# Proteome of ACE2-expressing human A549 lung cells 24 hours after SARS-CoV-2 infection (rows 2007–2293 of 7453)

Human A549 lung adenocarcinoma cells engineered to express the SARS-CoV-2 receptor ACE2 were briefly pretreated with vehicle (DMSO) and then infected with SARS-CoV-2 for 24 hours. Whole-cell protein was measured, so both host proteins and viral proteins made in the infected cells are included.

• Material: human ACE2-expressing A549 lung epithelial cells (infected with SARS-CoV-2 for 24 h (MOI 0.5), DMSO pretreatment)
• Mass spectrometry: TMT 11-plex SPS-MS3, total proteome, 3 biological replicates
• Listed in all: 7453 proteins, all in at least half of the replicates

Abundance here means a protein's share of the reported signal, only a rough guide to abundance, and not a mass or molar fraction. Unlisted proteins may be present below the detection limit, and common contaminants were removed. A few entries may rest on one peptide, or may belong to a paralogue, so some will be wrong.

• CAMK2D (Calcium/calmodulin-dependent protein kinase type II subunit delta) [0.015%]
• DHFR (Dihydrofolate reductase) [0.015%]
• TATDN1 (Deoxyribonuclease TATDN1) [0.015%]
• RTF1 (RNA polymerase-associated protein RTF1 homolog) [0.015%]
• GIGYF2 (GRB10-interacting GYF protein 2) [0.015%]
• SH3BGRL3 (SH3 domain-binding glutamic acid-rich-like protein 3) [0.015%]
• RBMS2 (RNA-binding motif, single-stranded-interacting protein 2) [0.015%]
• PIP4K2B (Phosphatidylinositol 5-phosphate 4-kinase type-2 beta) [0.015%]
• ZC3H14 (Zinc finger CCCH domain-containing protein 14) [0.015%]
• PCID2 (PCI domain-containing protein 2) [0.015%]
• FAF1 (FAS-associated factor 1) [0.015%]
• CPLX2 (Complexin-2) [0.015%]
• TOMM20 (Mitochondrial import receptor subunit TOM20 homolog) [0.015%]
• KIF21A (Kinesin-like protein KIF21A) [0.015%]
• MTPAP (Poly(A) RNA polymerase, mitochondrial) [0.015%]
• HADH (Hydroxyacyl-coenzyme A dehydrogenase, mitochondrial) [0.015%]
• BLOC1S1 (Biogenesis of lysosome-related organelles complex 1 subunit 1) [0.015%]
• TMEM109 (Voltage-gated monoatomic cation channel TMEM109) [0.015%]
• ALG1 (Chitobiosyldiphosphodolichol beta-mannosyltransferase) [0.015%]
• TRA2B (Transformer-2 protein homolog beta) [0.015%]
• NPEPL1 (Probable aminopeptidase NPEPL1) [0.015%]
• MT1X (Metallothionein-1X) [0.015%]
• SHC1 (SHC-transforming protein 1) [0.015%]
• SKIC8 (Superkiller complex protein 8) [0.015%]
• MRTO4 (mRNA turnover protein 4 homolog) [0.015%]
• RAP1B (Ras-related protein Rap-1b) [0.015%]
• TRIP6 (Thyroid receptor-interacting protein 6) [0.015%]
• RAB3GAP1 (Rab3 GTPase-activating protein catalytic subunit) [0.015%]
• AHCTF1 (Protein ELYS) [0.015%]
• SEC63 (Translocation protein SEC63 homolog) [0.015%]
• COX7C (Cytochrome c oxidase subunit 7C, mitochondrial) [0.015%]
• HEATR1 (HEAT repeat-containing protein 1) [0.015%]
• SULT1A3 (Sulfotransferase 1A3) [0.015%]
• EPHB2 (Ephrin type-B receptor 2) [0.015%]
• SNRPA1 (U2 small nuclear ribonucleoprotein A') [0.015%]
• WNK1 (Serine/threonine-protein kinase WNK1) [0.015%]
• SCAMP3 (Secretory carrier-associated membrane protein 3) [0.015%]
• PNO1 (RNA-binding protein PNO1) [0.015%]
• GTF3C1 (General transcription factor 3C polypeptide 1) [0.015%]
• CMAS (N-acylneuraminate cytidylyltransferase) [0.015%]
• FAM98A (Protein FAM98A) [0.015%]
• CRTAP (Cartilage-associated protein) [0.015%]
• MAP2K1 (Dual specificity mitogen-activated protein kinase kinase 1) [0.015%]
• PPP1R9A (Neurabin-1) [0.015%]
• NPC2 (NPC intracellular cholesterol transporter 2) [0.015%]
• PGM3 (Phosphoacetylglucosamine mutase) [0.015%]
• UBE2V2 (Ubiquitin-conjugating enzyme E2 variant 2) [0.015%]
• KIF5A (Kinesin heavy chain isoform 5A) [0.015%]
• SF1 (Splicing factor 1) [0.015%]
• FOXK1 (Forkhead box protein K1) [0.015%]
• NRP1 (Neuropilin-1) [0.015%]
• WDR43 (WD repeat-containing protein 43) [0.015%]
• ABI2 (Abl interactor 2) [0.015%]
• ILVBL (2-hydroxyacyl-CoA lyase 2) [0.015%]
• FARSA (Phenylalanine--tRNA ligase alpha subunit) [0.015%]
• ACOT2 (Acyl-coenzyme A thioesterase 2, mitochondrial) [0.015%]
• CUL3 (Cullin-3) [0.015%]
• OXA1L (Mitochondrial inner membrane protein OXA1L) [0.015%]
• BOP1 (Ribosome biogenesis protein BOP1) [0.015%]
• DDB2 (DNA damage-binding protein 2) [0.015%]
• SURF6 (Surfeit locus protein 6) [0.015%]
• FAM114A2 (Protein FAM114A2) [0.015%]
• ATE1 (Arginyl-tRNA--protein transferase 1) [0.015%]
• THBD (Thrombomodulin) [0.014%]
• RNPS1 (RNA-binding protein with serine-rich domain 1) [0.014%]
• STRBP (Spermatid perinuclear RNA-binding protein) [0.014%]
• NCBP1 (Nuclear cap-binding protein subunit 1) [0.014%]
• DNAJC13 (DnaJ homolog subfamily C member 13) [0.014%]
• SRXN1 (Sulfiredoxin-1) [0.014%]
• PCK2 (Phosphoenolpyruvate carboxykinase [GTP], mitochondrial) [0.014%]
• CPNE2 (Copine-2) [0.014%]
• CLIP2 (CAP-Gly domain-containing linker protein 2) [0.014%]
• PHLDB2 (Pleckstrin homology-like domain family B member 2) [0.014%]
• FAHD1 (Oxaloacetate tautomerase FAHD1, mitochondrial) [0.014%]
• ATG3 (Ubiquitin-like-conjugating enzyme ATG3) [0.014%]
• OXSR1 (Serine/threonine-protein kinase OSR1) [0.014%]
• RNASEH2A (Ribonuclease H2 subunit A) [0.014%]
• PRPS1 (Ribose-phosphate pyrophosphokinase 1) [0.014%]
• SIRT1 (NAD-dependent protein deacetylase sirtuin-1) [0.014%]
• FIP1L1 (Pre-mRNA 3'-end-processing factor FIP1) [0.014%]
• NUP160 (Nuclear pore complex protein Nup160) [0.014%]
• NHP2 (H/ACA ribonucleoprotein complex subunit 2) [0.014%]
• SUGP2 (SURP and G-patch domain-containing protein 2) [0.014%]
• MYH11 (Myosin-11) [0.014%]
• CBX8 (Chromobox protein homolog 8) [0.014%]
• LSS (Lanosterol synthase) [0.014%]
• PSMB8 (Proteasome subunit beta type-8) [0.014%]
• ROCK1 (Rho-associated protein kinase 1) [0.014%]
• TOLLIP (Toll-interacting protein) [0.014%]
• AGO2 (Protein argonaute-2) [0.014%]
• SNRPD3 (Small nuclear ribonucleoprotein Sm D3) [0.014%]
• ADD1 (Alpha-adducin) [0.014%]
• WDR36 (WD repeat-containing protein 36) [0.014%]
• NUP62 (Nuclear pore glycoprotein p62) [0.014%]
• ADSS2 (Adenylosuccinate synthetase isozyme 2) [0.014%]
• PFDN2 (Prefoldin subunit 2) [0.014%]
• AKR1C4 (Aldo-keto reductase family 1 member C4) [0.014%]
• HRAS (GTPase HRas) [0.014%]
• TOMM5 (Mitochondrial import receptor subunit TOM5 homolog) [0.014%]
• NUP214 (Nuclear pore complex protein Nup214) [0.014%]
• ARHGAP17 (Rho GTPase-activating protein 17) [0.014%]
• SRPRB (Signal recognition particle receptor subunit beta) [0.014%]
• TSNAX (Translin-associated protein X) [0.014%]
• ATAD3B (ATPase family AAA domain-containing protein 3B) [0.014%]
• IGBP1 (Immunoglobulin-binding protein 1) [0.014%]
• PAWR (PRKC apoptosis WT1 regulator protein) [0.014%]
• MDP1 (Magnesium-dependent phosphatase 1) [0.014%]
• TUBB (Tubulin beta chain) [0.014%]
• IMPDH1 (Inosine-5'-monophosphate dehydrogenase 1) [0.014%]
• PFKL (ATP-dependent 6-phosphofructokinase, liver type) [0.014%]
• GAK (Cyclin-G-associated kinase) [0.014%]
• RAB6A (Ras-related protein Rab-6A) [0.014%]
• CARM1 (Histone-arginine methyltransferase CARM1) [0.014%]
• SPATS2L (SPATS2-like protein) [0.014%]
• PGM2 (Phosphopentomutase) [0.014%]
• LAMA5 (Laminin subunit alpha-5) [0.014%]
• MUC13 (Mucin-13) [0.014%]
• SRSF5 (Serine/arginine-rich splicing factor 5) [0.014%]
• TUBA1C (Tubulin alpha-1C chain) [0.014%]
• WDHD1 (WD repeat and HMG-box DNA-binding protein 1) [0.014%]
• PTPN23 (Tyrosine-protein phosphatase non-receptor type 23) [0.014%]
• MYO5A (Unconventional myosin-Va) [0.014%]
• POLE3 (DNA polymerase epsilon subunit 3) [0.014%]
• RBBP4 (Histone-binding protein RBBP4) [0.014%]
• NDUFAF2 (NADH dehydrogenase [ubiquinone] 1 alpha subcomplex assembly factor 2) [0.014%]
• REPS1 (RalBP1-associated Eps domain-containing protein 1) [0.014%]
• DDX3Y (ATP-dependent RNA helicase DDX3Y) [0.014%]
• EPN1 (Epsin-1) [0.014%]
• RELCH (RAB11-binding protein RELCH) [0.014%]
• PLD3 (5'-3' exonuclease PLD3) [0.014%]
• ALDH1A3 (Retinaldehyde dehydrogenase 3) [0.014%]
• APPL1 (DCC-interacting protein 13-alpha) [0.014%]
• EHD4 (EH domain-containing protein 4) [0.014%]
• RBM47 (RNA-binding protein 47) [0.014%]
• FTO (Alpha-ketoglutarate-dependent dioxygenase FTO) [0.014%]
• OCRL (Inositol polyphosphate 5-phosphatase OCRL) [0.014%]
• ARFIP1 (Arfaptin-1) [0.014%]
• DAZAP1 (DAZ-associated protein 1) [0.014%]
• CCDC93 (Coiled-coil domain-containing protein 93) [0.014%]
• MEPCE (7SK snRNA methylphosphate capping enzyme) [0.014%]
• PCYT1A (Choline-phosphate cytidylyltransferase A) [0.014%]
• SUMO1 (Small ubiquitin-related modifier 1) [0.014%]
• MRPL50 (Large ribosomal subunit protein mL50) [0.014%]
• CAND2 (Cullin-associated NEDD8-dissociated protein 2) [0.014%]
• DCTD (Deoxycytidylate deaminase) [0.014%]
• NUDCD2 (NudC domain-containing protein 2) [0.014%]
• APIP (Methylthioribulose-1-phosphate dehydratase) [0.014%]
• RANBP3 (Ran-binding protein 3) [0.014%]
• ACY1 (Aminoacylase-1) [0.014%]
• H1-10 (Histone H1.10) [0.014%]
• GNE (Bifunctional UDP-N-acetylglucosamine 2-epimerase/N-acetylmannosamine kinase) [0.014%]
• EXOC8 (Exocyst complex component 8) [0.014%]
• CYB5R3 (NADH-cytochrome b5 reductase 3) [0.014%]
• DDAH1 (N(G),N(G)-dimethylarginine dimethylaminohydrolase 1) [0.014%]
• CSNK2A2 (Casein kinase II subunit alpha') [0.014%]
• PPFIBP1 (Liprin-beta-1) [0.014%]
• UBLCP1 (Ubiquitin-like domain-containing CTD phosphatase 1) [0.014%]
• TOMM40 (Mitochondrial import receptor subunit TOM40 homolog) [0.014%]
• ARID1A (AT-rich interactive domain-containing protein 1A) [0.014%]
• DNAJC2 (DnaJ homolog subfamily C member 2) [0.014%]
• ABHD12 (Lysophosphatidylserine lipase ABHD12) [0.014%]
• SVIL (Supervillin) [0.014%]
• ACTL6A (Actin-like protein 6A) [0.014%]
• ENY2 (Transcription and mRNA export factor ENY2) [0.014%]
• PFDN6 (Prefoldin subunit 6) [0.014%]
• PTPN6 (Tyrosine-protein phosphatase non-receptor type 6) [0.014%]
• MAPK3 (Mitogen-activated protein kinase 3) [0.014%]
• TJP2 (Tight junction protein 2) [0.014%]
• EXOC6 (Exocyst complex component 6) [0.014%]
• ADAM9 (Disintegrin and metalloproteinase domain-containing protein 9) [0.014%]
• CDC27 (Cell division cycle protein 27 homolog) [0.014%]
• ACOT9 (Acyl-coenzyme A thioesterase 9, mitochondrial) [0.014%]
• UPF3B (Regulator of nonsense transcripts 3B) [0.014%]
• LIMS1 (LIM and senescent cell antigen-like-containing domain protein 1) [0.014%]
• MRPL38 (Large ribosomal subunit protein mL38) [0.014%]
• PIGS (GPI-anchor transamidase component PIGS) [0.014%]
• PTGS2 (Prostaglandin G/H synthase 2) [0.014%]
• HOOK3 (Protein Hook homolog 3) [0.014%]
• UTP11 (Probable U3 small nucleolar RNA-associated protein 11) [0.014%]
• RRAS (Ras-related protein R-Ras) [0.014%]
• SCAF11 (Protein SCAF11) [0.014%]
• MRPL58 (Large ribosomal subunit protein mL62) [0.014%]
• BYSL (Bystin) [0.014%]
• SH2D4A (SH2 domain-containing protein 4A) [0.014%]
• MAPRE2 (Microtubule-associated protein RP/EB family member 2) [0.014%]
• HMGN2 (Non-histone chromosomal protein HMG-17) [0.014%]
• VPS33B (Vacuolar protein sorting-associated protein 33B) [0.014%]
• RNMT (mRNA cap guanine-N(7) methyltransferase) [0.014%]
• MRPL49 (Large ribosomal subunit protein mL49) [0.014%]
• PLCG1 (1-phosphatidylinositol 4,5-bisphosphate phosphodiesterase gamma-1) [0.014%]
• PPP1R12C (Protein phosphatase 1 regulatory subunit 12C) [0.014%]
• LYN (Tyrosine-protein kinase Lyn) [0.014%]
• PPL (Periplakin) [0.014%]
• UBE2K (Ubiquitin-conjugating enzyme E2 K) [0.014%]
• GPRC5A (Retinoic acid-induced protein 3) [0.014%]
• ITPA (Inosine triphosphate pyrophosphatase) [0.014%]
• CYB5R1 (NADH-cytochrome b5 reductase 1) [0.014%]
• STXBP2 (Syntaxin-binding protein 2) [0.014%]
• TMX2 (Thioredoxin-related transmembrane protein 2) [0.014%]
• SLC25A12 (Electrogenic aspartate/glutamate antiporter SLC25A12, mitochondrial) [0.014%]
• DHX16 (Pre-mRNA-splicing factor ATP-dependent RNA helicase DHX16) [0.014%]
• DPP9 (Dipeptidyl peptidase 9) [0.014%]
• TMEM43 (Transmembrane protein 43) [0.014%]
• HMGCS1 (Hydroxymethylglutaryl-CoA synthase, cytoplasmic) [0.014%]
• GAPVD1 (GTPase-activating protein and VPS9 domain-containing protein 1) [0.014%]
• LNPEP (Leucyl-cystinyl aminopeptidase) [0.014%]
• WDR18 (WD repeat-containing protein 18) [0.013%]
• STRN3 (Striatin-3) [0.013%]
• TBL1XR1 (F-box-like/WD repeat-containing protein TBL1XR1) [0.013%]
• CHCHD6 (MICOS complex subunit MIC25) [0.013%]
• EMC3 (ER membrane protein complex subunit 3) [0.013%]
• IQGAP3 (Ras GTPase-activating-like protein IQGAP3) [0.013%]
• PDHB (Pyruvate dehydrogenase E1 component subunit beta, mitochondrial) [0.013%]
• GNA11 (Guanine nucleotide-binding protein subunit alpha-11) [0.013%]
• SMCHD1 (Structural maintenance of chromosomes flexible hinge domain-containing protein 1) [0.013%]
• NPTN (Neuroplastin) [0.013%]
• PPCS (Phosphopantothenate--cysteine ligase) [0.013%]
• EPS8 (Epidermal growth factor receptor kinase substrate 8) [0.013%]
• PRORP (Mitochondrial ribonuclease P catalytic subunit) [0.013%]
• AIP (AH receptor-interacting protein) [0.013%]
• COMMD4 (COMM domain-containing protein 4) [0.013%]
• BRIX1 (Ribosome biogenesis protein BRX1 homolog) [0.013%]
• NDUFV3 (NADH dehydrogenase [ubiquinone] flavoprotein 3, mitochondrial) [0.013%]
• CMBL (Carboxymethylenebutenolidase homolog) [0.013%]
• HNRNPH3 (Heterogeneous nuclear ribonucleoprotein H3) [0.013%]
• CDC16 (Cell division cycle protein 16 homolog) [0.013%]
• RRP1 (Ribosomal RNA processing protein 1 homolog A) [0.013%]
• CNOT10 (CCR4-NOT transcription complex subunit 10) [0.013%]
• NDUFS6 (NADH dehydrogenase [ubiquinone] iron-sulfur protein 6, mitochondrial) [0.013%]
• CNOT3 (CCR4-NOT transcription complex subunit 3) [0.013%]
• RRP1B (Ribosomal RNA processing protein 1 homolog B) [0.013%]
• POLR2E (DNA-directed RNA polymerases I, II, and III subunit RPABC1) [0.013%]
• UBE3C (Ubiquitin-protein ligase E3C) [0.013%]
• FAM114A1 (Protein NOXP20) [0.013%]
• TWF2 (Twinfilin-2) [0.013%]
• RBM8A (RNA-binding protein 8A) [0.013%]
• TTC3 (E3 ubiquitin-protein ligase TTC3) [0.013%]
• PLEKHA5 (Pleckstrin homology domain-containing family A member 5) [0.013%]
• CCDC47 (PAT complex subunit CCDC47) [0.013%]
• FYCO1 (FYVE and coiled-coil domain-containing protein 1) [0.013%]
• FKBP2 (Peptidyl-prolyl cis-trans isomerase FKBP2) [0.013%]
• RPS29 (Small ribosomal subunit protein uS14) [0.013%]
• CHCHD4 (Mitochondrial intermembrane space import and assembly protein 40) [0.013%]
• MEMO1 (Protein MEMO1) [0.013%]
• PAIP1 (Polyadenylate-binding protein-interacting protein 1) [0.013%]
• ECI1 (Enoyl-CoA delta isomerase 1, mitochondrial) [0.013%]
• DAB2 (Disabled homolog 2) [0.013%]
• TIMM44 (Mitochondrial import inner membrane translocase subunit TIM44) [0.013%]
• GATAD2B (Transcriptional repressor p66-beta) [0.013%]
• TAOK1 (Serine/threonine-protein kinase TAO1) [0.013%]
• VWA8 (von Willebrand factor A domain-containing protein 8) [0.013%]
• LGALS3BP (Galectin-3-binding protein) [0.013%]
• MMUT (Methylmalonyl-CoA mutase, mitochondrial) [0.013%]
• TIGAR (Fructose-2,6-bisphosphatase TIGAR) [0.013%]
• RFC4 (Replication factor C subunit 4) [0.013%]
• RFC5 (Replication factor C subunit 5) [0.013%]
• PWP1 (Periodic tryptophan protein 1 homolog) [0.013%]
• DNAJA3 (DnaJ homolog subfamily A member 3, mitochondrial) [0.013%]
• SMARCC1 (SWI/SNF complex subunit SMARCC1) [0.013%]
• VCPIP1 (Deubiquitinating protein VCPIP1) [0.013%]
• EIF4E (Eukaryotic translation initiation factor 4E) [0.013%]
• EIF2B3 (Translation initiation factor eIF2B subunit gamma) [0.013%]
• NMRAL1 (NmrA-like family domain-containing protein 1) [0.013%]
• CALCOCO2 (Calcium-binding and coiled-coil domain-containing protein 2) [0.013%]
• RAB34 (Ras-related protein Rab-34) [0.013%]
• ZW10 (Centromere/kinetochore protein zw10 homolog) [0.013%]
• LRRFIP2 (Leucine-rich repeat flightless-interacting protein 2) [0.013%]
• LIN7C (Protein lin-7 homolog C) [0.013%]
• GNG12 (Guanine nucleotide-binding protein G(I)/G(S)/G(O) subunit gamma-12) [0.013%]
• IRF2BP2 (Interferon regulatory factor 2-binding protein 2) [0.013%]
• SCAMP2 (Secretory carrier-associated membrane protein 2) [0.013%]
• TK1 (Thymidine kinase, cytosolic) [0.013%]
• NDUFB7 (NADH dehydrogenase [ubiquinone] 1 beta subcomplex subunit 7) [0.013%]
• FNDC3A (Fibronectin type-III domain-containing protein 3A) [0.013%]
• SRRM1 (Serine/arginine repetitive matrix protein 1) [0.013%]
• TXNRD2 (Thioredoxin reductase 2, mitochondrial) [0.013%]
• SRSF10 (Serine/arginine-rich splicing factor 10) [0.013%]
• PODXL (Podocalyxin) [0.013%]
• FMR1 (Fragile X messenger ribonucleoprotein 1) [0.013%]
• GNL2 (Nucleolar GTP-binding protein 2) [0.013%]
• NEDD4 (E3 ubiquitin-protein ligase NEDD4) [0.013%]
• SSH3 (Protein phosphatase Slingshot homolog 3) [0.013%]
• DNAAF10 (Dynein axonemal assembly factor 10) [0.013%]
• RPS27A (Ubiquitin-ribosomal protein eS31 fusion protein) [0.013%]
• RIC8A (Chaperone Ric-8A) [0.013%]
• SDF2L1 (Stromal cell-derived factor 2-like protein 1) [0.013%]
• DECR2 (Peroxisomal 2,4-dienoyl-CoA reductase [(3E)-enoyl-CoA-producing]) [0.013%]